**Ptpn23 – Tyrosine-protein phosphatase non-receptor type 23 in Cricetulus griseus [G3HKR3]**

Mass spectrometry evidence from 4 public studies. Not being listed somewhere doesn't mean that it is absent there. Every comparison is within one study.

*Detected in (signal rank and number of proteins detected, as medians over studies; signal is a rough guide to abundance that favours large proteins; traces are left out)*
- CHO-K1 cells | no. 1100 of 4400 (3 studies, 700 to 2000)
- CHO cells | no. 680 of 1200 (1 study)
- CHO-K1GS cells | no. 1700 of 4700 (1 study)